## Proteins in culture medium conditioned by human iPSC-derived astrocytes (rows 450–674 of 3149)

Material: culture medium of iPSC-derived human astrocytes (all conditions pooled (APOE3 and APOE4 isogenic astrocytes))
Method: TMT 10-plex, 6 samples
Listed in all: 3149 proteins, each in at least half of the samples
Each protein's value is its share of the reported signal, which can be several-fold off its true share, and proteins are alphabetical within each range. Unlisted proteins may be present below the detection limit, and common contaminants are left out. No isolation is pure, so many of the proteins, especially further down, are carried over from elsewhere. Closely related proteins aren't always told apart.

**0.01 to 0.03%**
Acetyl-CoA acetyltransferase, cytosolic (ACAT2): known location: cytoplasm and cytosol; Low molecular weight phosphotyrosine protein phosphatase (ACP1): known location: cytoplasm; Actin, alpha cardiac muscle 1 (ACTC1/ACTA2/ACTG2/…): known location: cytoplasm and cytoskeleton; Actin-related protein 3 (ACTR3): known location: cytoplasm and cytoskeleton; Apoptosis-inducing factor 1, mitochondrial (AIFM1): known location: mitochondrion and cytoplasm; Aldo-keto reductase family 1 member B1 (AKR1B1): known location: cytoplasm; CD166 antigen (ALCAM): known location: cell membrane and cell projection; Angiopoietin-1 (ANGPT1): known location: secreted; Angiopoietin-related protein 2 (ANGPTL2): known location: secreted; Anosmin-1 (ANOS1): known location: cell membrane and secreted; AP-1 complex subunit beta-1 (AP1B1): known location: Golgi and cytoplasmic vesicle; AP-2 complex subunit alpha-1 (AP2A1): known location: cell membrane and membrane; DNA repair nuclease/redox regulator APEX1 (APEX1): known location: nucleus and nucleolus; Amyloid beta precursor like protein 1 (APLP1): known location: cell membrane and cytoplasm; Rho guanine nucleotide exchange factor 18 (ARHGEF18): known location: cytoplasm and cytoskeleton; V-type proton ATPase subunit B, brain isoform (ATP6V1B2): known location: apical cell membrane and melanosome; Beta-1,4-galactosyltransferase 4 (B4GALT4): known location: Golgi and secreted; BAG family molecular chaperone regulator 3 (BAG3): known location: nucleus and cytoplasm; Cholinesterase (BCHE): known location: secreted; 3'(2'),5'-bisphosphate nucleotidase 1 (BPNT1); Complement component 1 Q subcomponent-binding protein, mitochondrial (C1QBP): known location: mitochondrion and nucleus; C1q-related factor (C1QL1): known location: secreted; Complement C2 (C2): known location: secreted and cell surface; Cell adhesion molecule 3 (CADM3): known location: cell membrane and cell junction; Caprin-1 (CAPRIN1): known location: cytoplasm and cytoplasmic ribonucleoprotein granule; Calcyphosin (CAPS): known location: cytoplasm.
F-actin-capping protein subunit alpha-2 (CAPZA2); Calpastatin (CAST); Carbonyl reductase [NADPH] 1 (CBR1): known location: cytoplasm; Chromobox protein homolog 3 (CBX3): known location: nucleus; Chromobox protein homolog 5 (CBX5): known location: nucleus and chromosome; CD109 antigen (CD109): known location: cell membrane; CD59 glycoprotein (CD59): known location: cell membrane and secreted; Hsp90 co-chaperone Cdc37 (CDC37): known location: cytoplasm; Cadherin-1 (CDH1): known location: cell junction and adherens junction; Cadherin-4 (CDH4): known location: cell membrane; Cadherin-6 (CDH6): known location: cell membrane; Cadherin EGF LAG seven-pass G-type receptor 2 (CELSR2): known location: cell membrane; Cold-inducible RNA-binding protein (CIRBP): known location: nucleus and nucleoplasm; Cytoskeleton-associated protein 5 (CKAP5): known location: cytoplasm and cytoskeleton; Calsyntenin-3 (CLSTN3): known location: postsynaptic cell membrane and endoplasmic reticulum; Clathrin light chain A (CLTA): known location: cytoplasmic vesicle membrane and membrane; Clathrin light chain B (CLTB): known location: cytoplasmic vesicle membrane and membrane; Cochlin (COCH): known location: secreted and extracellular space; Collagen alpha-1(XXII) chain (COL22A1): known location: secreted and extracellular space; Collectin-12 (COLEC12): known location: membrane; Dihydropyrimidinase-related protein 1 (CRMP1): known location: cytoplasm and cytoskeleton; Citrate synthase, mitochondrial (CS): known location: mitochondrion; Exportin-2 (CSE1L): known location: cytoplasm and nucleus; Protein CutA (CUTA); Acyl-CoA-binding protein (DBI): known location: endoplasmic reticulum and Golgi; Dynactin subunit 1 (DCTN1): known location: cytoplasm and cytoskeleton.
Dynactin subunit 2 (DCTN2): known location: cytoplasm and cytoskeleton; Desmin (DES): known location: cytoplasm and myofibril; Diablo IAP-binding mitochondrial protein (DIABLO): known location: mitochondrion and cytoplasm; Cytoplasmic dynein 1 intermediate chain 2 (DYNC1I2): known location: cytoplasm and cytoskeleton; Cytoplasmic dynein 1 light intermediate chain 2 (DYNC1LI2): known location: cytoplasm and cytoskeleton; Dynein light chain roadblock-type 1 (DYNLRB1): known location: cytoplasm and cytoskeleton; Delta(3,5)-Delta(2,4)-dienoyl-CoA isomerase, mitochondrial (ECH1): known location: mitochondrion and peroxisome; Enoyl-CoA hydratase, mitochondrial (ECHS1): known location: mitochondrion; Extracellular matrix protein 2 (ECM2): known location: secreted and extracellular space; Elongation factor 1-gamma (EEF1G); Ephrin-B2 (EFNB2): known location: cell membrane and cell junction; Eukaryotic translation initiation factor 2 subunit 2 (EIF2S2): known location: cytoplasm and cytosol; Eukaryotic translation initiation factor 3 subunit J (EIF3J): known location: cytoplasm; Eukaryotic translation initiation factor 3 subunit L (EIF3L): known location: cytoplasm; Eukaryotic initiation factor 4A-I (EIF4A1): known location: cytoplasm and perinuclear region; ELAV-like protein 1 (ELAVL1): known location: cytoplasm and nucleus; Elongin-B (ELOB): known location: nucleus; Band 4.1-like protein 2 (EPB41L2): known location: cytoplasm and cytoskeleton; Endoplasmic reticulum resident protein 29 (ERP29): known location: endoplasmic reticulum and melanosome; S-formylglutathione hydrolase (ESD): known location: cytoplasm and cytoplasmic vesicle; Eukaryotic peptide chain release factor subunit 1 (ETF1): known location: cytoplasm; Exostosin-2 (EXT2): known location: Golgi and endoplasmic reticulum; Fibrillin-2 (FBN2): known location: secreted and extracellular space; Peptidyl-prolyl cis-trans isomerase FKBP4 (FKBP4): known location: cytoplasm and cytosol; Extracellular matrix organizing protein FRAS1 (FRAS1): known location: cell membrane; Secreted frizzled-related protein 3 (FRZB): known location: secreted.
Plasma alpha-L-fucosidase (FUCA2): known location: secreted; RNA-binding protein FUS (FUS): known location: nucleus; Lysosomal alpha-glucosidase (GAA): known location: lysosome; Polypeptide N-acetylgalactosaminyltransferase 16 (GALNT16): known location: Golgi; N-acetylgalactosaminyltransferase 7 (GALNT7): known location: Golgi; Neutral alpha-glucosidase AB (GANAB): known location: endoplasmic reticulum and Golgi; Glycine--tRNA ligase (GARS1): known location: cytoplasm and cell projection; Trifunctional purine biosynthetic protein adenosine-3 (GART); Growth arrest-specific protein 6 (GAS6): known location: secreted; Golgi-associated kinase 1B (GASK1B): known location: Golgi; Glutamine amidotransferase-like class 1 domain-containing protein 3, mitochondrial (GATD3): known location: mitochondrion; Gamma-glutamylcyclotransferase (GGCT); Mannose-1-phosphate guanylyltransferase regulatory subunit alpha (GMPPA): known location: cytoplasm; Guanine nucleotide-binding protein G(I)/G(S)/G(T) subunit beta-2 (GNB2): known location: cytoplasm and perinuclear region; Glucosamine-6-phosphate deaminase 1 (GNPDA1): known location: cytoplasm; N-acetylglucosamine-1-phosphotransferase subunit gamma (GNPTG): known location: secreted and Golgi; Glutathione peroxidase 3 (GPX3): known location: secreted; Growth factor receptor-bound protein 2 (GRB2): known location: nucleus and cytoplasm; GRIP1-associated protein 1 (GRIPAP1): known location: early endosome membrane and recycling endosome membrane; Eukaryotic peptide chain release factor GTP-binding subunit ERF3A (GSPT1); Histidine--tRNA ligase, cytoplasmic (HARS1): known location: cytoplasm; High mobility group protein B3 (HMGB3): known location: nucleus and chromosome; Non-histone chromosomal protein HMG-17 (HMGN2): known location: nucleus and cytoplasm; Heterogeneous nuclear ribonucleoprotein A3 (HNRNPA3): known location: nucleus; Heterogeneous nuclear ribonucleoprotein D-like (HNRNPDL): known location: nucleus and cytoplasm; Heterogeneous nuclear ribonucleoprotein R (HNRNPR): known location: nucleus and microsome.
Heat shock 70 kDa protein 13 (HSPA13): known location: microsome and endoplasmic reticulum; Huntingtin (HTT): known location: cytoplasm and nucleus; Isopentenyl-diphosphate Delta-isomerase 1 (IDI1): known location: peroxisome; Insulin-like growth factor 2 (IGF2): known location: secreted; Interleukin-1 receptor accessory protein (IL1RAP): known location: cell membrane and secreted; Importin-9 (IPO9): known location: cytoplasm and nucleus; Integrin beta-1 (ITGB1): known location: cell membrane and cell projection; Jupiter microtubule associated homolog 2 (JPT2): known location: cytoplasm and nucleus; Laminin subunit alpha-1 (LAMA1): known location: secreted and extracellular space; Laminin subunit beta-2 (LAMB2): known location: secreted and extracellular space; Galectin-3 (LGALS3): known location: cytoplasm and nucleus; LIM domain and actin-binding protein 1 (LIMA1): known location: cytoplasm and cell junction; LIM and cysteine-rich domains protein 1 (LMCD1): known location: cytoplasm and nucleus; Leucine-rich repeat-containing protein 17 (LRRC17): known location: secreted and extracellular space; Leucine-rich repeat-containing protein 4B (LRRC4B): known location: membrane and presynaptic cell membrane; Leukotriene A-4 hydrolase (LTA4H): known location: cytoplasm; Lumican (LUM): known location: secreted and extracellular space; Leucine zipper transcription factor-like protein 1 (LZTFL1): known location: cytoplasm; Microtubule-associated protein 1 light chain 3 beta (MAP1LC3B/MAP1LC3B2/MAP1LC3A): known location: cytoplasmic vesicle and autophagosome membrane; Microtubule-associated protein 2 (MAP2): known location: cytoplasm and cytoskeleton; Mitogen-activated protein kinase 1 (MAPK1): known location: cytoplasm and cytoskeleton; Microtubule-associated protein RP/EB family member 1 (MAPRE1): known location: cytoplasm and cytoskeleton; Multiple epidermal growth factor-like domains protein 10 (MEGF10): known location: cell membrane and cell projection; Multiple epidermal growth factor-like domains protein 8 (MEGF8): known location: membrane; Meteorin (METRN): known location: secreted; Lactadherin (MFGE8): known location: membrane and secreted.
C-type mannose receptor 2 (MRC2): known location: membrane; Protein LYRIC (MTDH): known location: endoplasmic reticulum and nucleus; Myosin regulatory light chain 12A (MYL12A); Nicotinamide phosphoribosyltransferase (NAMPT): known location: nucleus and cytoplasm; Nucleosome assembly protein 1-like 4 (NAP1L4): known location: nucleus and cytoplasm; Nuclear autoantigenic sperm protein (NASP): known location: cytoplasm and nucleus; Neogenin (NEO1): known location: cell membrane; BOS complex subunit NOMO1 (NOMO1): known location: endoplasmic reticulum; Neuropilin-2 (NRP2): known location: membrane and secreted; NSFL1 cofactor p47 (NSFL1C): known location: nucleus and Golgi; Nuclear transport factor 2 (NUTF2): known location: cytoplasm and cytosol; Ubiquitin thioesterase OTUB1 (OTUB1): known location: cytoplasm; Palladin (PALLD): known location: cytoplasm and cytoskeleton; Paralemmin-1 (PALM): known location: cell membrane and cell projection; Inactive serine protease PAMR1 (PAMR1): known location: secreted; Papilin (PAPLN): known location: secreted; Poly [ADP-ribose] polymerase 1 (PARP1): known location: chromosome and nucleus; Proliferating cell nuclear antigen (PCNA): known location: nucleus; Programmed cell death protein 5 (PDCD5); Programmed cell death 6-interacting protein (PDCD6IP): known location: cytoplasm and cytosol; Platelet-derived growth factor D (PDGFD): known location: secreted; Protein disulfide-isomerase A6 (PDIA6): known location: endoplasmic reticulum and cell membrane; PDZ and LIM domain protein 5 (PDLIM5): known location: postsynaptic density and presynapse; 6-phosphogluconolactonase (PGLS): known location: cytoplasm; Phosphoglucomutase-1 (PGM1): known location: cytoplasm; Phosphopentomutase (PGM2): known location: cytoplasm and cytosol.
Peptidase inhibitor 15 (PI15): known location: secreted; Phosphatidylinositol transfer protein alpha isoform (PITPNA): known location: cytoplasm and nucleus; Perilipin-3 (PLIN3): known location: lipid droplet and endosome membrane; Multifunctional procollagen lysine hydroxylase and glycosyltransferase LH3 (PLOD3): known location: rough endoplasmic reticulum and endoplasmic reticulum; Podocan (PODN): known location: secreted and extracellular space; Serine/threonine-protein phosphatase 2A 55 kDa regulatory subunit B alpha isoform (PPP2R2A); Prolyl endopeptidase (PREP): known location: cytoplasm; cAMP-dependent protein kinase type II-alpha regulatory subunit (PRKAR2A): known location: cytoplasm and cell membrane; Glucosidase 2 subunit beta (PRKCSH): known location: endoplasmic reticulum; Proteasome subunit alpha type-6 (PSMA6): known location: cytoplasm and nucleus; 26S proteasome non-ATPase regulatory subunit 10 (PSMD10): known location: cytoplasm and nucleus; 26S proteasome non-ATPase regulatory subunit 13 (PSMD13); 26S proteasome non-ATPase regulatory subunit 2 (PSMD2); 26S proteasome non-ATPase regulatory subunit 3 (PSMD3); Polypyrimidine tract-binding protein 1 (PTBP1): known location: nucleus; Pentraxin-related protein PTX3 (PTX3): known location: secreted; Glycogen phosphorylase, liver form (PYGL): known location: cytoplasm and cytosol; Dihydropteridine reductase (QDPR); Small ribosomal subunit protein RACK1 (RACK1): known location: cell membrane and cytoplasm; Ran-specific GTPase-activating protein (RANBP1); Ran GTPase-activating protein 1 (RANGAP1): known location: cytoplasm and nucleus; Arginine--tRNA ligase, cytoplasmic (RARS1): known location: cytoplasm and cytosol; Ribonuclease inhibitor (RNH1): known location: cytoplasm and nucleus; Aminopeptidase B (RNPEP): known location: secreted; Large ribosomal subunit protein eL13 (RPL13): known location: cytoplasm; Large ribosomal subunit protein eL24 (RPL24): known location: cytoplasm.
Small ribosomal subunit protein eS10 (RPS10): known location: cytoplasm and nucleus; Small ribosomal subunit protein uS17 (RPS11): known location: cytoplasm and nucleus; Small ribosomal subunit protein uS5 (RPS2): known location: cytoplasm and nucleus; Small ribosomal subunit protein uS3 (RPS3): known location: cytoplasm and nucleus; Ras suppressor protein 1 (RSU1); Reticulon-4 (RTN4): known location: endoplasmic reticulum and cell membrane; RNA transcription, translation and transport factor protein (RTRAF): known location: nucleus and cytoplasm; RuvB-like 1 (RUVBL1): known location: nucleus and nucleoplasm; Protein S100-A6 (S100A6): known location: nucleus and cytoplasm; Protein transport protein Sec31A (SEC31A): known location: cytoplasm and cytoplasmic vesicle; SERPINE1 mRNA-binding protein 1 (SERBP1): known location: cytoplasm and nucleus; Protein SET (SET/SETSIP): known location: cytoplasm and cytosol; Splicing factor 3B subunit 3 (SF3B3): known location: nucleus; Splicing factor, proline- and glutamine-rich (SFPQ): known location: nucleus and cytoplasm; SH3 domain-binding glutamic acid-rich-like protein 3 (SH3BGRL3): known location: cytoplasm and cytosol; Endophilin-A2 (SH3GL1): known location: cytoplasm and early endosome membrane; Small acidic protein (SMAP); SPARC-related modular calcium-binding protein 1 (SMOC1): known location: secreted and extracellular space; Staphylococcal nuclease domain-containing protein 1 (SND1): known location: cytoplasm and nucleus; Superoxide dismutase [Mn], mitochondrial (SOD2): known location: mitochondrion; Sortilin (SORT1): known location: Golgi and endosome membrane; C-Jun-amino-terminal kinase-interacting protein 4 (SPAG9): known location: cytoplasm and perinuclear region; Spondin-1 (SPON1): known location: secreted and extracellular space; Osteopontin (SPP1): known location: secreted; Signal transducer and activator of transcription 1-alpha/beta (STAT1): known location: cytoplasm and nucleus; Serine-threonine kinase receptor-associated protein (STRAP): known location: cytoplasm and nucleus.
Transgelin-2 (TAGLN2); Transgelin-3 (TAGLN3); Protein TFG (TFG): known location: endoplasmic reticulum; Trans-Golgi network integral membrane protein 2 (TGOLN2): known location: cell membrane and Golgi; Tropomodulin-3 (TMOD3): known location: cytoplasm and cytoskeleton; Tumor necrosis factor receptor superfamily member 12A (TNFRSF12A): known location: membrane; Torsin-1B (TOR1B): known location: endoplasmic reticulum and nucleus; Heat shock protein 75 kDa, mitochondrial (TRAP1): known location: mitochondrion; Tubulin beta-4B chain (TUBB4B): known location: cytoplasm and cytoskeleton; Ubiquitin-conjugating enzyme E2 N (UBE2N/UBE2NL): known location: nucleus and cytoplasm; General vesicular transport factor p115 (USO1): known location: cytoplasm and cytosol; Ubiquitin carboxyl-terminal hydrolase 14 (USP14): known location: cytoplasm and cell membrane; Vacuolar protein sorting-associated protein 29 (VPS29): known location: cytoplasm and membrane; WD repeat-containing protein 44 (WDR44): known location: cytoplasm and cytosol; Exportin-1 (XPO1): known location: cytoplasm and nucleus; 14-3-3 protein gamma (YWHAG): known location: cytoplasm and cytosol; Zyxin (ZYX): known location: cytoplasm and cytoskeleton.